Title: Protein content of mouse bronchoalveolar lavage fluid one day after vehicle instillation

Mice received a single intratracheal instillation of vehicle alone, and the airways were washed with saline a day later to collect bronchoalveolar lavage fluid. This fluid samples the lining of the airways and alveoli. It holds proteins secreted by airway and alveolar cells, plasma proteins that cross into the airspaces, and contents of cells shed or washed out of the lung.

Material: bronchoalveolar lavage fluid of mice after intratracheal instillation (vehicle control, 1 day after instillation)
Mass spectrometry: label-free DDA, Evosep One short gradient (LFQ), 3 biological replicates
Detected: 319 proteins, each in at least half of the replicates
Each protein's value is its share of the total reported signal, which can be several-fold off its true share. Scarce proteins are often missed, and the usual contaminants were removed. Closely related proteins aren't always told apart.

Albumin (Alb): 660000 ppm; Serotransferrin (Tf): 70000 ppm; Uteroglobin (Scgb1a1): 70000 ppm; Alpha-1-antitrypsin 1-3 (Serpina1c): 26000 ppm; Serine protease inhibitor A3K (Serpina3k): 24000 ppm; Pulmonary surfactant-associated protein A (Sftpa1): 9200 ppm; Alpha-2-HS-glycoprotein (Ahsg): 8500 ppm; Complement C3 (C3): 8200 ppm; Pulmonary surfactant-associated protein D (Sftpd): 7300 ppm; Chitinase-like protein 3 (Chil3): 6800 ppm; Haptoglobin (Hp): 6600 ppm; Hemopexin (Hpx): 4900 ppm.
Complement C5 (C5): 4700 ppm; Kininogen-1 (Kng1): 4400 ppm; Glutathione S-transferase omega-1 (Gsto1): 4200 ppm; Carboxylesterase 1C (Ces1c): 4000 ppm; Aldehyde dehydrogenase 1A1 (Aldh1a1): 3900 ppm; Lysozyme C-2 (Lyz2): 3800 ppm; Peroxiredoxin-6 (Prdx6): 3500 ppm; Gelsolin (Gsn): 3500 ppm; Actin, cytoplasmic 2 (Actg1): 3000 ppm; Vitamin D-binding protein (Gc): 3000 ppm; Ceruloplasmin (Cp): 2600 ppm; Alpha-1-antitrypsin 1-2 (Serpina1b): 2500 ppm.
Chitinase-3-like protein 1 (Chi3l1): 2300 ppm; Methanethiol oxidase (Selenbp1/Selenbp2): 2300 ppm; Hemoglobin subunit alpha (Hba): 2100 ppm; Alpha-1-antitrypsin 1-4 (Serpina1d): 2000 ppm; Superoxide dismutase [Cu-Zn] (Sod1): 2000 ppm; Plasminogen (Plg): 2000 ppm; WAP four-disulfide core domain protein 2 (Wfdc2): 1800 ppm; Antithrombin-III (Serpinc1): 1700 ppm; Hemoglobin subunit beta-1 (Hbb-b1): 1500 ppm; Transthyretin (Ttr): 1300 ppm; Apolipoprotein A-IV (Apoa4): 1200 ppm; Actin, alpha skeletal muscle (Acta1/Actc1/Actg2/…): 1100 ppm.
Immunoglobulin heavy constant gamma 2B (Ighg2b): 1100 ppm; C-X-C motif chemokine 15 (Cxcl15): 920 ppm; SEC14-like 3 (S. cerevisiae) (Sec14l3): 890 ppm; Glyceraldehyde-3-phosphate dehydrogenase (Gapdh): 870 ppm; Fetuin-B (Fetub): 860 ppm; Long-chain-fatty-acid--CoA ligase 4 (Acsl4): 820 ppm, found in 2 of 3; Lysozyme C-1 (Lyz1): 780 ppm; Peptidyl-prolyl cis-trans isomerase A (Ppia): 740 ppm; Heat shock protein HSP 90-beta (Hsp90ab1): 730 ppm; Alpha-1-acid glycoprotein 1 (Orm1): 640 ppm; Heat shock cognate 71 kDa protein (Hspa8): 630 ppm; Annexin A5 (Anxa5): 610 ppm.
Acidic mammalian chitinase (Chia): 580 ppm; Histidine-rich glycoprotein (Hrg): 540 ppm; 14-3-3 protein zeta/delta (Ywhaz): 540 ppm; Pulmonary surfactant-associated protein B (Sftpb): 540 ppm; Beta-2-glycoprotein 1 (Apoh): 530 ppm; Immunoglobulin kappa constant (Igkc): 520 ppm; Complement factor B (Cfb): 430 ppm; Annexin A1 (Anxa1): 430 ppm; Thioredoxin (Txn): 410 ppm; Inhibitor of carbonic anhydrase (Inhca): 380 ppm; Apolipoprotein A-I (Apoa1): 360 ppm; Elongation factor 1-alpha 1 (Eef1a1): 360 ppm.
Rho GDP-dissociation inhibitor 1 (Arhgdia): 350 ppm; Corticosteroid-binding globulin (Serpina6): 340 ppm; Immunoglobulin heavy constant gamma 1 (G1m marker) (Ighg1): 340 ppm; Clusterin (Clu): 330 ppm; Carbonyl reductase [NADPH] 2 (Cbr2): 320 ppm; Murinoglobulin-1 (Mug1): 310 ppm; Complement factor D (Cfd): 310 ppm; 14-3-3 protein epsilon (Ywhae): 290 ppm; Beta-2-microglobulin (B2m): 280 ppm; Parvalbumin alpha (Pvalb): 280 ppm; Resistin-like alpha (Retnla): 280 ppm; Osteopontin (Spp1): 270 ppm.
Alpha-1-antitrypsin 1-5 (Serpina1e): 260 ppm; Serine protease inhibitor A3N (Serpina3n): 260 ppm; Peroxiredoxin-1 (Prdx1): 260 ppm; Transgelin-2 (Tagln2): 250 ppm; Phosphatidylethanolamine-binding protein 1 (Pebp1): 250 ppm; Plastin-2 (Lcp1): 250 ppm; Ubiquitin-ribosomal protein eL40 fusion protein (Uba52/Rps27a/Ubb/…): 230 ppm; Tubulin alpha-1B chain (Tuba1b): 230 ppm; Calmodulin-3 (Calm3/Calm2/Calm1): 230 ppm; Profilin-1 (Pfn1): 230 ppm; Alpha-enolase (Eno1): 230 ppm; Transketolase (Tkt): 220 ppm.
Tubulin polymerization-promoting protein family member 3 (Tppp3): 220 ppm; Fibrinogen gamma chain (Fgg): 200 ppm; Kininogen 2 (Kng2): 200 ppm; Voltage-gated delayed rectifier potassium channel KCNH5 (Kcnh5): 190 ppm; Heat shock protein HSP 90-alpha (Hsp90aa1): 190 ppm; L-lactate dehydrogenase B chain (Ldhb): 190 ppm; Glutathione S-transferase Mu 1 (Gstm1): 190 ppm; Annexin A3 (Anxa3): 180 ppm; Afamin (Afm): 180 ppm; Complement factor I (Cfi): 180 ppm; Triosephosphate isomerase (Tpi1): 170 ppm; Neutrophil gelatinase-associated lipocalin (Lcn2): 170 ppm.
Fructose-bisphosphate aldolase A (Aldoa): 170 ppm; Protein S100-A11 (S100a11): 160 ppm; Zinc-alpha-2-glycoprotein (Azgp1): 160 ppm; Glutathione S-transferase A3 (Gsta3): 160 ppm; L-lactate dehydrogenase A chain (Ldha): 150 ppm; Glucose-6-phosphate isomerase (Gpi): 150 ppm; Malate dehydrogenase, cytoplasmic (Mdh1): 140 ppm; Aldehyde dehydrogenase, dimeric NADP-preferring (Aldh3a1): 140 ppm; Destrin (Dstn): 140 ppm; Cofilin-1 (Cfl1): 140 ppm; Tubulin beta-4B chain (Tubb4b/Tubb4a): 140 ppm; Polymeric immunoglobulin receptor (Pigr): 140 ppm.
Ig heavy chain V region AC38 205.12 (P06330): 140 ppm; Pyruvate kinase PKM (Pkm): 130 ppm; Phosphoglycerate kinase 1 (Pgk1): 130 ppm; Cathepsin B (Ctsb): 130 ppm; Aldehyde dehydrogenase, cytosolic 1 (Aldh1a7): 130 ppm; Pregnancy zone protein (Pzp): 130 ppm; Otogelin-like protein (Otogl): 130 ppm, found in 2 of 3; Prothrombin (F2): 120 ppm; Acyl-CoA-binding protein (Dbi): 120 ppm; Complement factor H (Cfh): 120 ppm; NPC intracellular cholesterol transporter 2 (Npc2): 120 ppm; Alpha-2-antiplasmin (Serpinf2): 120 ppm.
Fibrinogen alpha chain (Fga): 120 ppm; Thymosin beta-4 (Tmsb4x): 120 ppm; Pro-cathepsin H (Ctsh): 120 ppm; Peroxiredoxin-5, mitochondrial (Prdx5): 110 ppm; 14-3-3 protein beta/alpha (Ywhab): 110 ppm; Ig gamma-2A chain C region secreted form (Ighg2c): 110 ppm, found in 2 of 3; Fatty acid-binding protein, adipocyte (Fabp4): 110 ppm; BPI fold-containing family A member 1 (Bpifa1): 110 ppm; CD166 antigen (Alcam): 100 ppm; Major urinary protein 18 (Mup18/Mup2/Mup6/…): 100 ppm; Alpha-1-antitrypsin 1-1 (Serpina1a): 90 ppm; Intercellular adhesion molecule 1 (Icam1): 86 ppm.
Protein disulfide-isomerase (P4hb): 86 ppm; Leucine-rich HEV glycoprotein (Lrg1): 82 ppm; Moesin (Msn): 81 ppm; Cystatin-B (Cstb): 79 ppm; Endoplasmic reticulum chaperone BiP (Hspa5): 78 ppm; Proteasome subunit alpha type-5 (Psma5): 76 ppm; Inter-alpha-trypsin inhibitor heavy chain H2 (Itih2): 75 ppm; Ribonuclease 4 (Rnase4): 75 ppm; Tropomyosin 3, gamma (Tpm3): 75 ppm, found in 2 of 3; Neuropilin-1 (Nrp1): 73 ppm; Glutathione S-transferase P 1 (Gstp1/Gstp2): 72 ppm; Isocitrate dehydrogenase [NADP] cytoplasmic (Idh1): 71 ppm.
14-3-3 protein gamma (Ywhag): 71 ppm; Aldo-keto reductase family 1 member A1 (Akr1a1): 70 ppm; Cytochrome P450 2F2 (Cyp2f2): 69 ppm; Cystatin-C (Cst3): 67 ppm; Napsin-A (Napsa): 65 ppm; Myosin-9 (Myh9): 65 ppm; Regenerating islet-derived protein 3-gamma (Reg3g): 64 ppm; WD repeat-containing protein 1 (Wdr1): 63 ppm; Dipeptidyl peptidase 1 (Ctsc): 62 ppm; Lumican (Lum): 62 ppm; Glutamyl aminopeptidase (Enpep): 61 ppm; Myosin light polypeptide 6 (Myl6): 59 ppm.
Carboxylesterase 1D (Ces1d): 59 ppm; Protein disulfide-isomerase A3 (Pdia3): 58 ppm; Complement C4-B (C4b): 57 ppm; Elongation factor 2 (Eef2): 56 ppm; Fibronectin (Fn1): 56 ppm; Protein S100-A6 (S100a6): 56 ppm; Nucleoside diphosphate kinase B (Nme2): 55 ppm; Interleukin-1 receptor accessory protein (Il1rap): 52 ppm; Alpha-actinin-4 (Actn4): 52 ppm; Carbonyl reductase [NADPH] 1 (Cbr1): 50 ppm; Prothymosin alpha (Ptma): 48 ppm; Prolyl endopeptidase (Prep): 47 ppm, found in 2 of 3.
Annexin A2 (Anxa2): 47 ppm; Creatine kinase M-type (Ckm): 42 ppm; Glutathione peroxidase 3 (Gpx3): 42 ppm; All-trans-retinol dehydrogenase [NAD(+)] ADH7 (Adh7): 40 ppm; BPI fold-containing family B member 1 (Bpifb1): 40 ppm; Parkinson disease protein 7 homolog (Park7): 39 ppm; Properdin (Cfp): 38 ppm, found in 2 of 3; 14-3-3 protein theta (Ywhaq): 37 ppm; Cadherin-1 (Cdh1): 36 ppm; Platelet glycoprotein 4 (Cd36): 36 ppm; SH3 domain-binding glutamic acid-rich-like protein 3 (Sh3bgrl3): 35 ppm, found in 2 of 3; Cathepsin S (Ctss): 35 ppm.
Inter alpha-trypsin inhibitor, heavy chain 4 (Itih4): 35 ppm; Complement component C6 (C6): 35 ppm; Basal cell adhesion molecule (Bcam): 33 ppm; Ezrin (Ezr): 33 ppm; Extracellular superoxide dismutase [Cu-Zn] (Sod3): 32 ppm; Galectin-3 (Lgals3): 31 ppm, found in 2 of 3; Ig gamma-3 chain C region (Ighg3): 30 ppm, found in 2 of 3; Transitional endoplasmic reticulum ATPase (Vcp): 29 ppm; Copper transport protein ATOX1 (Atox1): 29 ppm; Purine nucleoside phosphorylase (Pnp): 29 ppm; Fibrinogen beta chain (Fgb): 28 ppm; Sulfotransferase 1 family member D1 (Sult1d1): 28 ppm.
Macrophage-capping protein (Capg): 27 ppm; Phosphoglycerate mutase 1 (Pgam1): 27 ppm; Aminopeptidase N (Anpep): 25 ppm; High mobility group protein B1 (Hmgb1): 24 ppm, found in 2 of 3; Cathepsin D (Ctsd): 24 ppm; Alpha-actinin-1 (Actn1): 22 ppm; Cytosolic non-specific dipeptidase (Cndp2): 22 ppm, found in 2 of 3; Glutathione reductase, mitochondrial (Gsr): 22 ppm; Glutathione S-transferase A4 (Gsta4): 21 ppm; Transaldolase (Taldo1): 21 ppm; Phosphatidylinositol transfer protein beta isoform (Pitpnb): 21 ppm, found in 2 of 3; Large ribosomal subunit protein P2 (Rplp2): 21 ppm, found in 2 of 3.
Protein S100-A9 (S100a9): 21 ppm; Prosaposin (Psap): 21 ppm, found in 2 of 3; Advanced glycosylation end product-specific receptor (Ager): 20 ppm, found in 2 of 3; Retinoic acid-induced protein 3 (Gprc5a): 20 ppm, found in 2 of 3; Receptor protein-tyrosine kinase (Fgfr2): 19 ppm, found in 2 of 3; Coactosin-like protein (Cotl1): 19 ppm; Ig heavy chain V region 102 (Ighv1-74): 18 ppm; NADPH--cytochrome P450 reductase (Por): 18 ppm; Ribonuclease inhibitor (Rnh1): 18 ppm; Chloride intracellular channel protein 1 (Clic1): 18 ppm; Fatty acid-binding protein 5 (Fabp5): 18 ppm, found in 2 of 3; Glutathione peroxidase 1 (Gpx1): 17 ppm.
6-phosphogluconate dehydrogenase, decarboxylating (Pgd): 17 ppm; Heat shock protein beta-1 (Hspb1): 17 ppm; 14-3-3 protein eta (Ywhah): 16 ppm; Carbonic anhydrase 2 (Ca2): 16 ppm; Dihydropyrimidinase-related protein 2 (Dpysl2): 16 ppm, found in 2 of 3; Proteasome subunit alpha type-6 (Psma6): 15 ppm, found in 2 of 3; Macrophage mannose receptor 1 (Mrc1): 15 ppm, found in 2 of 3; Carbonic anhydrase 3 (Ca3): 15 ppm; Brain acid soluble protein 1 (Basp1): 15 ppm; Calreticulin (Calr): 15 ppm, found in 2 of 3; Lactotransferrin (Ltf): 13 ppm, found in 2 of 3; Aldo-keto reductase family 1 member B1 (Akr1b1): 13 ppm.
Large ribosomal subunit protein P1 (Rplp1): 13 ppm; Cathepsin Z (Ctsz): 13 ppm, found in 2 of 3; Histone H2A type 1-P (Hist1h2ap/Hist1h2ao/Hist1h2an/…): 12 ppm, found in 2 of 3; Translationally-controlled tumor protein (Tpt1): 12 ppm, found in 2 of 3; Adenosine 5'-monophosphoramidase HINT1 (Hint1): 12 ppm, found in 2 of 3; Rab GDP dissociation inhibitor beta (Gdi2): 12 ppm; Aldehyde oxidase 3 (Aox3): 11 ppm; Rho GDP-dissociation inhibitor 2 (Arhgdib): 11 ppm; Protein-glutamine gamma-glutamyltransferase 2 (Tgm2): 11 ppm; Homeodomain-only protein (Hopx): 11 ppm; Immunoglobulin kappa variable 5-48 (Igkv5-48): 10 ppm; Plasma protease C1 inhibitor (Serping1): 10 ppm, found in 2 of 3.
Adenylyl cyclase-associated protein 1 (Cap1): 9.7 ppm, found in 2 of 3; Annexin A4 (Anxa4): 9.3 ppm, found in 2 of 3; AHNAK nucleoprotein (Ahnak): 9.2 ppm; Ig kappa chain V-III region PC 3741/TEPC 111 (P01660): 9.1 ppm, found in 2 of 3; Leukocyte elastase inhibitor A (Serpinb1a): 8.2 ppm, found in 2 of 3; Ras GTPase-activating-like protein IQGAP1 (Iqgap1): 8.2 ppm; Protein CREG1 (Creg1): 8.1 ppm; 14-3-3 protein sigma (Sfn): 8.1 ppm, found in 2 of 3; Cysteine-rich protein 2 (Crip2): 8 ppm, found in 2 of 3; Tropomyosin 3, related sequence 7 (Tpm3-rs7): 7.8 ppm, found in 2 of 3; Ganglioside GM2 activator (Gm2a): 7.7 ppm, found in 2 of 3; Gamma-interferon-inducible lysosomal thiol reductase (Ifi30): 7.4 ppm, found in 2 of 3.
Cysteine-rich protein 1 (Crip1): 7.4 ppm, found in 2 of 3; Complement component C7 (C7): 7.4 ppm; Carboxypeptidase Q (Cpq): 7.4 ppm, found in 2 of 3; Heat shock 70 kDa protein 4 (Hspa4): 7.2 ppm; Immunoglobulin kappa variable 6-32 (Igkv6-32): 7.1 ppm, found in 2 of 3; Proteasome subunit alpha type-1 (Psma1): 7 ppm, found in 2 of 3; Nuclear migration protein nudC (Nudc): 6.9 ppm, found in 2 of 3; Long-chain specific acyl-CoA dehydrogenase, mitochondrial (Acadl): 6.8 ppm, found in 2 of 3; Peptidyl-prolyl cis-trans isomerase FKBP1A (Fkbp1a): 6.8 ppm; Na(+)/H(+) exchange regulatory cofactor NHE-RF1 (Nherf1): 6.8 ppm, found in 2 of 3; Histone H2B type 1-C/E/G (H2bc4/H2bc18/H2bc9/…): 6.6 ppm, found in 2 of 3; Histone H4 (H4c1): 6.6 ppm, found in 2 of 3.
Immunoglobulin heavy variable 1-82 (Ighv1-82): 6.4 ppm, found in 2 of 3; ATP synthase F(1) complex catalytic subunit beta, mitochondrial (Atp5f1b): 6.4 ppm; Fatty acid synthase (Fasn): 6.2 ppm; 60 kDa heat shock protein, mitochondrial (Hspd1): 6.1 ppm, found in 2 of 3; Serum paraoxonase/arylesterase 1 (Pon1): 5.9 ppm; Carboxylic ester hydrolase (Ces1b): 5.9 ppm, found in 2 of 3; Phosphoglucomutase-1 (Pgm1): 5.7 ppm, found in 2 of 3; Eukaryotic translation initiation factor 5A-1 (Eif5a): 5.7 ppm; Eukaryotic initiation factor 4A-I (Eif4a1/Eif4a2): 5.6 ppm, found in 2 of 3; Insulin-like growth factor-binding protein 6 (Igfbp6): 5.4 ppm; Protein FAM3C (Fam3c): 5.3 ppm, found in 2 of 3; Hepatoma-derived growth factor (Hdgf): 5 ppm.
Odorant-binding protein 1b (Obp1b): 4.8 ppm, found in 2 of 3; Carbonyl reductase [NADPH] 3 (Cbr3): 4.7 ppm, found in 2 of 3; Serpin B6 (Serpinb6): 4.6 ppm, found in 2 of 3; Macrophage colony-stimulating factor 1 receptor (Csf1r): 4.4 ppm, found in 2 of 3; Tubulin-specific chaperone A (Tbca): 4.2 ppm, found in 2 of 3; Prostaglandin reductase 1 (Ptgr1): 4 ppm; Density-regulated protein (Denr): 4 ppm, found in 2 of 3; Sorcin (Sri): 4 ppm; Angiotensin-converting enzyme 2 (Ace2): 3.8 ppm, found in 2 of 3; Annexin A6 (Anxa6): 3.8 ppm; Epidermal growth factor receptor (Egfr): 3.8 ppm, found in 2 of 3; Dipeptidyl peptidase 3 (Dpp3): 3.7 ppm, found in 2 of 3.
Monocyte differentiation antigen CD14 (Cd14): 3.5 ppm, found in 2 of 3; Heat shock 70 kDa protein 1B (Hspa1b): 3.3 ppm, found in 2 of 3; Cell adhesion molecule 1 (Cadm1): 3.1 ppm, found in 2 of 3; Creatine kinase B-type (Ckb): 3.1 ppm; Retinol-binding protein 4 (Rbp4): 3.1 ppm, found in 2 of 3; Calpain-2 catalytic subunit (Capn2): 3 ppm, found in 2 of 3; Aldo-keto reductase family 1 member C18 (Akr1c18): 2.9 ppm; Heterogeneous nuclear ribonucleoprotein A3 (Hnrnpa3): 2.8 ppm, found in 2 of 3; Malate dehydrogenase, mitochondrial (Mdh2): 2.8 ppm; Methyltransferase hypoxia inducible domain containing 1 (Methig1): 2.7 ppm, found in 2 of 3; Cytoplasmic dynein 1 heavy chain 1 (Dync1h1): 2.7 ppm, found in 2 of 3; Immunoglobulin heavy variable 1-39 (Ighv1-39): 2.7 ppm.
Glutamate--cysteine ligase catalytic subunit (Gclc): 2.6 ppm; Alpha-1-acid glycoprotein 2 (Orm2): 2.5 ppm, found in 2 of 3; Pirin (Pir): 2.4 ppm; Proteasome subunit alpha type-4 (Psma4): 2.2 ppm, found in 2 of 3; Superoxide dismutase [Mn], mitochondrial (Sod2): 2.2 ppm, found in 2 of 3; Proteasome subunit beta type-7 (Psmb7): 1.9 ppm; 3-alpha-hydroxysteroid dehydrogenase type 1 (Akr1c14): 1.9 ppm, found in 2 of 3; Hypoxanthine-guanine phosphoribosyltransferase (Hprt1): 1.8 ppm, found in 2 of 3; Ubiquitin carboxyl-terminal hydrolase isozyme L3 (Uchl3/Uchl4): 1.7 ppm, found in 2 of 3; Acylphosphatase-1 (Acyp1): 1.6 ppm, found in 2 of 3; Guanine nucleotide-binding protein G(I)/G(S)/G(T) subunit beta-1 (Gnb1/Gnb2/Gnb4): 1.6 ppm, found in 2 of 3; Lipopolysaccharide-binding protein (Lbp): 1.4 ppm, found in 2 of 3.
Ig heavy chain V region MOPC 21 (Ighv5-17): 1.3 ppm, found in 2 of 3; 14 kDa phosphohistidine phosphatase (Phpt1): 1.2 ppm, found in 2 of 3; Lipoprotein lipase (Lpl): 1.2 ppm, found in 2 of 3; T-complex protein 1 subunit alpha (Tcp1): 0.88 ppm, found in 2 of 3; Glutathione S-transferase Mu 2 (Gstm2): 0.83 ppm; Carboxypeptidase M (Cpm): 0.7 ppm, found in 2 of 3; Heat shock protein 105 kDa (Hsph1): 0.16 ppm, found in 2 of 3.

Albumin and transferrin lead the list, reflecting the plasma proteins that normally enter the alveolar lining fluid. Lung-specific secretory products such as uteroglobin (club cell secretory protein) and surfactant proteins A and D rank close behind. Chitinase-like protein 3 and resistin-like alpha, both typical of mouse alveolar macrophages and airway epithelium, are also present.